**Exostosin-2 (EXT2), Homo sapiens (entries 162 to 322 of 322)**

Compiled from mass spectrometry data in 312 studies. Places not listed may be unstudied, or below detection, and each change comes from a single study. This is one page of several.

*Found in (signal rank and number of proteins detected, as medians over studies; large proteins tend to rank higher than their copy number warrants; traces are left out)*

* induced neurons	#4800 of 7600 (3 studies, 1900 to 5400)
* OVCAR-8 cells	#4500 of 6600 (1 study)
* NCI-H660 cells	#5400 of 9500 (1 study)
* placenta barrier model	#4700 of 7000 (1 study)
* intestinal organoid monolayers (Homo sapiens with microbial community)	#4400 of 6300 (1 study)
* LS180 cells	#5800 of 11000 (1 study)
* SK-MEL-147 cells	#5000 of 8000 (1 study)
* NCI-H1975 cells	#5000 of 7900 (1 study)
* LPS141 cells	#4600 of 6600 (1 study)
* CD4+ T cells	#5000 of 7700 (1 study)
* PC-3 cells	#4900 of 7500 (3 studies, 2600 to 5200)
* MCF7 cells	#5100 of 8000 (4 studies, 1200 to 5800)
* iPSC-derived dopaminergic neurons	#5400 of 8800 (1 study)
* PANC-1 cells	#5000 of 7500 (2 studies, 4400 to 5600)
* Flp-In T-REx 293 cells	#5300 of 8300 (1 study)
* LM2 cells	#5000 of 7400 (1 study)
* T-REx-293 cells	#5600 of 8900 (1 study)
* SK-MEL-2 cells	#5300 of 8000 (1 study)
* DLD-1 cells	#5600 of 8900 (3 studies, 4000 to 6200)
* iPSC-derived retinal pigment epithelium	#5200 of 7600 (1 study)
* ovarian tumor	#5700 of 8900 (1 study)
* HaCaT cells	#5700 of 9000 (2 studies, 4900 to 6500)
* Calu-3 cells (Homo sapiens with Severe acute respiratory syndrome coronavirus 2)	#5200 of 7400 (3 studies, 4900 to 5300)
* Merkel cell carcinoma xenograft tumor (Homo sapiens with Mus musculus)	#6200 of 11000 (1 study)
* NALM-6 cells	#5500 of 8100 (1 study)
* BT-20 cells	#5700 of 8100 (1 study)
* SNU-C5 cells (Homo sapiens with Escherichia coli)	#6100 of 9100 (1 study)
* cultured cancer cells	#5800 of 8300 (1 study)

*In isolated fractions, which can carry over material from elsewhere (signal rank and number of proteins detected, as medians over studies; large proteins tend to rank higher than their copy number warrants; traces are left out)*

* MDA-MB-231 cells, exosomes	#97 of 530 (1 study)
* ASC52telo cells, extracellular vesicles	#260 of 3700 (1 study)
* HEK293 cells, culture medium	#160 of 1300 (1 study)
* MDA-MB-231 cells, culture medium	#230 of 2700 (3 studies, 100 to 290)
* HBEC34-KT cells, culture medium	#330 of 5000 (1 study)
* HEK293T cells, culture medium	#190 of 1600 (1 study)
* stem cells from human exfoliated deciduous teeth, culture medium	#240 of 2100 (1 study)
* RPE-1 cells, culture medium	#110 of 410 (1 study)
* SW480 cells, culture medium	#390 of 5100 (1 study)
* SW1573 cells, culture medium	#170 of 970 (1 study)
* adipose-derived stem cells, culture medium	#150 of 700 (1 study)
* fibroblasts, culture medium	#230 of 1300 (1 study)
* breast fibroblasts, extracellular vesicles	#280 of 1900 (1 study)
* H1975 cells, culture medium	#170 of 640 (1 study)
* COLO 205 cells, culture medium	#330 of 2200 (1 study)
* PANC-1 cells, culture medium	#250 of 1200 (1 study)
* HEK293T cells, REEP5-positive ER membrane vesicles	#430 of 3700 (1 study)
* dental pulp stem cells, culture medium	#350 of 2300 (1 study)
* HNSCC cell lines, culture medium	#410 of 3000 (1 study)
* keratinocytes, culture medium	#290 of 1400 (2 studies, 250 to 320)
* cancer-associated fibroblasts, culture medium	#510 of 4100 (1 study)
* cerebral organoids, extracellular vesicles	#290 of 1300 (1 study)
* colorectal cancer organoids, culture medium	#510 of 3700 (1 study)
* bone marrow mesenchymal stromal cells, culture medium	#390 of 1900 (1 study)
* RKO cells, culture medium	#420 of 2200 (1 study)
* SUIT-2 cells, culture medium	#410 of 1900 (1 study)
* HT-29 cells, culture medium	#460 of 2200 (1 study)
* HUVEC, culture medium	#560 of 3100 (1 study)
* AsPC-1 cells, culture medium	#390 of 1300 (1 study)
* LS1034 cells, culture medium	#860 of 5700 (1 study)
* iPSC-derived astrocytes, culture medium	#660 of 3100 (1 study)
* pancreatic cancer cell lines, culture medium	#660 of 2900 (2 studies, 430 to 880)
* blood plasma, depleted of abundant proteins	#570 of 2200 (3 studies, 440 to 630)
* HS-5 cells, culture medium	#530 of 1900 (1 study)
* colorectal cancer cell lines, culture medium	#820 of 4100 (1 study)
* glioblastoma cells, culture medium	#670 of 2400 (1 study)
* lung cancer cell lines, culture medium	#900 of 4100 (1 study)
* glioblastoma cells, mitochondria-associated membranes	#1700 of 7500 (1 study)
* metastatic melanoma tissue, extracellular vesicles	#1600 of 6000 (1 study)

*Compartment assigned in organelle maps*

* endoplasmic reticulum	MRC-5 cells, HEK293 cells, iNeurons, CFBE41o- cells
* endoplasmic reticulum, including peroxisome	HCC827 cells, NCI-H322 cells, U251 cells

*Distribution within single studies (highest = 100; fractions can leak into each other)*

* thyroid cancer cells 100, central nervous system cancer cell lines 92, soft tissue cancer cell lines 73, pleura cancer cell lines 70, down to haematopoietic and lymphoid cancer cell lines 28
* SUM149PT cells 100, HCC38 cells 58, MDA-MB-157 cells 49, CAL-51 cells 48, down to MCF7 cells 33
* HuH-6 cells 100, HLE cells 59, HepG2 cells 48, PLC/PRF/5 cells 46, down to SNU-387 cells 16
* cancer-associated fibroblasts culture medium 100, pancreatic cancer cell lines culture medium 64, lung cancer cell lines culture medium 62, colorectal cancer cell lines culture medium 48
* Huh-6 cells 100, HLE cells 59, HepG2 cells 47, PLC/PRF/5 cells 46, down to SNU-387 cells 16
* NCI-H1437 cells culture medium 100, NCI-H1975 cells culture medium 52, NCI-H23 cells culture medium 5
* fractions of HEK293T cells: REEP5-positive ER membrane vesicles 100, microsomes 16, whole 6
* fractions of HEK293T cells: SEC61b-positive ER membrane vesicles 100, microsomes 27, whole 13

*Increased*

* active MSC-EV preparations vs platelet lysate EV control — extracellular vesicles from conditioned medium of human bone marrow mesenchymal stromal cells vs extracellular vesicles prepared from unconditioned platelet lysate-supplemented culture medium — 2.2× (n=3)
* colon tumour vs non-tumour mucosa — extracellular vesicles isolated from the interstitium of human colon tissue — 2.1× (n=10)
* microsatellite stable colorectal cancer vs healthy colon — newly synthesized secreted proteins in culture medium of patient-derived colon organoids — 6.8× (n=3)
* indisulam (24 h) vs DMSO — human HCT116 cells — 2.5× (n=6)
* ATP5MG-tFT expression vs no fusion protein — human HEK293 Flp-In T-REx cells — quantified only in ATP5MG-tFT (n=4)
* chronic heat stress 39 °C for 1 day vs 37 °C, wild type — human HEK293T cells — 2× (n=3)
* chronic heat stress 39 °C for 4 days vs 37 °C, wild type — human HEK293T cells — 2.3× (n=3)
* chronic heat stress 39 °C for 4 days vs 37 °C, Hsp90α knockout — human HEK293T cells — 2× (n=3)
* chronic heat stress 39 °C for 4 days vs 37 °C, Hsp90β knockout — human HEK293T cells — 1.8× (n=3)
* HCMV infection (72 h) vs mock, in wild-type cells — human HFF-1 foreskin fibroblasts — 1.8× (n=4)
* MG132 (from 2 h after infection) vs no MG132, in vaccinia virus infection at 12 h — human HFFF-TERT fibroblasts — 1.5× (n=3)
* day 1 vs day 0 of neuronal differentiation — H9 human embryonic stem cells differentiating into induced neurons by NGN2 induction — 1.5× (n=2)
* day 2 vs day 0 of neuronal differentiation — H9 human embryonic stem cells differentiating into induced neurons by NGN2 induction — 1.5× (n=2)
* day 4 of differentiation vs day 0 iPSCs — human Ff-I01 iPSCs differentiated into hepatocyte-like cells in 2D culture — 1.9× (n=2)
* day 7 of differentiation vs day 0 iPSCs — human Ff-I01 iPSCs differentiated into hepatocyte-like cells in 2D culture — 2.8× (n=3)
* day 9 of differentiation vs day 0 iPSCs — human Ff-I01 iPSCs differentiated into hepatocyte-like cells in 2D culture — 2.7× (n=3)
* day 11 of differentiation vs day 0 iPSCs — human Ff-I01 iPSCs differentiated into hepatocyte-like cells in 2D culture — 3.1× (n=3); this study has 3 more such comparisons
* MYLIP knockdown vs non-targeting control — lysosomes isolated by Lyso-IP from human K562 CRISPRi cells (total lysosomal extract) — 1.4× (n=3)
* CL1-5 cell line vs CL1-0 cell line — membrane proteins from human lung adenocarcinoma cell lines — 11× (n=3)
* IL-1β priming vs unprimed — conditioned medium of placenta-derived mesenchymal stromal cells from human donors — 1.7× (n=3)
* differentiated vs undifferentiated, wild type — human SH-SY5Y neuroblastoma cells — 1.8× (n=3)
* MZ1-resistant vs parental — human SUM159 breast cancer cells — 1.6× (n=4)
* 40 nM bis-HTE-dd-cGAMP for 18 h vs untreated — human THP-1 monocytic cells — 1.8× (n=4)

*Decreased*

* gemcitabine (20 nM, 24 h) vs untreated — human A375 melanoma cells — 1.8× (n=3)
* influenza A virus infection (18 h) vs mock — human A549 cells — 1.8× (n=3)
* SARS-CoV-2 infection (24 h) vs uninfected — human A549-ACE2 cells — 1.6× (n=2)
* about 26 weeks vs about 20 weeks of gestation — albumin-depleted amniotic fluid from pregnant women — 1.5× (n=7)
* about 31-33 weeks vs about 20 weeks of gestation — albumin-depleted amniotic fluid from pregnant women — 1.8× (n=7)
* term vs second trimester gestation — extracellular vesicles isolated from human amniotic fluid — 3.3× (n=6)
* 3 months postpartum vs third trimester of pregnancy — serum from mothers in a mother-infant cohort — 2.2× (n=22)
* CHIR99021 plus IFN-gamma vs untreated — concentrated conditioned medium of human bone marrow-derived multipotent stromal cells cultured in serum-free medium — 1.6× (n=4)
* prototypic OROV BeAn infection vs mock — brain organoids derived from human induced pluripotent stem cells — 2.8× (n=3)
* novel reassortant OROV infection vs mock — brain organoids derived from human induced pluripotent stem cells — 2.8× (n=3)
* SARS-CoV-2 infection (24 h) vs mock — human Calu-3 cells — 1.8× (n=3)
* cortical organoids (BrainPhys medium) vs undifferentiated iPSCs — 10-week cortical organoids differentiated from human induced pluripotent stem cells vs human induced pluripotent stem cells (UCLiOO017-A-1 line) — 5.3× (n=3)
* 14 days of differentiation (PBS) vs undifferentiated — human neural stem cells differentiated in culture for 14 days vs human neural stem cells in culture — 1.7× (n=3)
* 3D bioreactor vs 2D plate culture, exomeres — conditioned medium of human DiFi colorectal cancer cells — 2.6× (n=3)
* 3D bioreactor vs 2D plate culture, supermeres — conditioned medium of human DiFi colorectal cancer cells — 6.4× (n=3)
* GC7 vs untreated — human DU145 prostate cancer cells — 1.6× (n=3)
* HSV-1 infection 48 h vs 0 h — human gingival fibroblasts cultured in vitro — 1.5× (n=3)
* heat shock followed by recovery vs control — crude chromatin fraction of human HEK293 cells — 1.8× (n=3)
* BI03058451 (1 µM, 24 h) vs DMSO — human HEK293 cells — 1.3× (n=3)
* doxycycline-induced SPG7 E409Q vs uninduced (DMSO) — human HEK cells with inducible His-tagged SPG7 — 1.5× (n=5)
* narciclasine (24 h) vs DMSO — human HMC3 microglial cells — 1.6× (n=3)
* day 12 vs day 0 of neuronal differentiation — H9 human embryonic stem cells differentiating into induced neurons by NGN2 induction — 1.4× (n=2)
* day 7 of neuronal induction vs undifferentiated iPSCs — human iPSC-derived cells carrying doxycycline-inducible NGN2, cultured feeder-free — 1.7× (n=3)
* day 60 vs day 5 of maturation, cTnC D65A mutant — human iPSC-derived cardiomyocytes — quantified only in D65A day 5 (n=3)
* day 10 of neuronal differentiation vs undifferentiated iPSCs — human KOLF2.1J iPSCs differentiated into neurons in culture — 1.9× (n=5)
* day 14 of neuronal differentiation vs undifferentiated iPSCs — human KOLF2.1J iPSCs differentiated into neurons in culture — 2.1× (n=5)
* day 21 of neuronal differentiation vs undifferentiated iPSCs — human KOLF2.1J iPSCs differentiated into neurons in culture — 1.7× (n=5)
* day 28 of neuronal differentiation vs undifferentiated iPSCs — human KOLF2.1J iPSCs differentiated into neurons in culture — 1.6× (n=5)
* apical-out suspension culture vs Matrigel culture, both in differentiation medium for 6 days — human jejunal enteroids derived from adult stem cells — 3.8× (n=4)
* CD44 siRNA knockdown vs control — human MDA-MB-231 breast cancer cells — 1.3× (n=3)
* palbociclib (7 days) vs DMSO — serum-free culture medium of human MDA-MB-231 breast cancer cells — 1.4× (n=3)
* TR-57 (150 nM, 48 h) vs DMSO vehicle — human MDA-MB-231 triple-negative breast cancer cells — 1.9× (n=11)
* 5 uM brequinar (7 days) vs DMSO — human PaTu-8902 pancreatic cancer cells — 1.4× (n=3)
* KSFM vs MEM culture medium in RWPE-1 cells — human RWPE-1 benign prostate epithelial cells — 2× (n=3)
* CTCF degradation by IAA (24 h) vs untreated — human SEM B-cell acute lymphoblastic leukemia cells carrying an auxin-inducible degron on CTCF — 1.6× (n=3)
* CTCF degradation by IAA (48 h) vs untreated — human SEM B-cell acute lymphoblastic leukemia cells carrying an auxin-inducible degron on CTCF — 1.6× (n=3)
* SW620 vs SW480 cells — human SW620 colorectal adenocarcinoma cells vs human SW480 colorectal adenocarcinoma cells — 1.3× (n=3)
* MVA infection with cytosine arabinoside (12 h) vs mock-infected (12 h) — PMA-differentiated human THP-1 macrophages — 1.3× (n=2)
* 10 µM L41 (72 h) vs untreated — human U251 glioblastoma cells — 1.6× (n=3)

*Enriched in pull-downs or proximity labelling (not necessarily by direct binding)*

* HA-calnexin pull-down vs HA tag alone, mock-infected — anti-HA pull-downs from human A549 cells constitutively expressing HA-tagged proteins — quantified only in CNX mock (n=4)
* HA-SARS-CoV ORF8 pull-down vs control pull-down — anti-HA pull-downs from human A549 cells expressing HA-tagged viral proteins — quantified only in SARS ORF8 (n=4)
* RP11-433J24.5 microprotein pull-down vs FLAG control — anti-FLAG pull-downs from human cells expressing FLAG-tagged constructs — quantified only in RP11-433J24.5 bait (n=3)
* IL-23alpha co-IP vs empty vector, both UV-irradiated — co-immunoprecipitates from transfected human cells — 19× (n=3)
* GPER1-APEX2 proximity labelling vs APEX2-NES control — streptavidin pull-downs of biotinylated proteins from human HEK293T cells transiently expressing APEX2 fusion proteins — 5.8× (n=3)
* GPER1-APEX2 with estradiol vs APEX2-NES control — streptavidin pull-downs of biotinylated proteins from human HEK293T cells transiently expressing APEX2 fusion proteins — 6.9× (n=3)
* PLD3-FLAG pull-down vs untagged PLD3 control — anti-FLAG pull-downs from human HEK293T cells co-expressing PLD3 and FICD — quantified only in PLD3-FLAG bait (n=3)
* EMC1-myc (Bpa variants) pull-down vs empty vector control — anti-myc pull-downs from human HEK293T cells — 5.9× (n=4)
* APEX2-ULK1-K46I vs APEX2 alone, both tethered to mitochondria — APEX2 proximity-labelling streptavidin pull-downs from human U2OS Flp-In T-REx cells expressing mitochondria-anchored FRB-FIS1 — quantified only in ULK1 K46I (n=3)

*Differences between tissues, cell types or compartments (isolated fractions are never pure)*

* late vs early endosomes, infected without amphotericin B — Homo sapiens A549 cells — 1.9× lower (n=3)
* exomeres vs extracellular vesicle pellet, 2D culture — conditioned medium of human DiFi colorectal cancer cells — 19× higher (n=3)
* supermeres vs extracellular vesicle pellet, 2D culture — conditioned medium of human DiFi colorectal cancer cells — 11× higher (n=3)
* exomeres vs extracellular vesicle pellet, 3D culture — conditioned medium of human DiFi colorectal cancer cells — 14× higher (n=3)
* nuclear vs cytoplasmic fraction, mock-infected — Homo sapiens foreskin fibroblasts — 2.1× higher (n=3)
* immortalized HCMEC/D3 cells vs primary HBMVEC — Homo sapiens — 2.1× lower (n=3)
* microsomes vs cell lysate — human HEK293T cells expressing cleavable epitope-tagged REEP5 — 2.6× higher (n=3)
* microsomes vs cell lysate — human HEK293T cells expressing cleavable epitope-tagged SEC61b — 2× higher (n=3)
* HepG2 cells vs PH5CH hepatocytes — Homo sapiens — 2.1× higher (n=3)
* HLE cells vs PH5CH hepatocytes — Homo sapiens — 2.3× higher (n=3)
* HT-29 cells vs iPSCs — Homo sapiens — 1.3× lower (n=3)
* nucleus vs whole cell input — human neural stem cells — 1.7× higher (n=4)
* nucleus vs cytosol — human neural stem cells — 2× higher (n=4)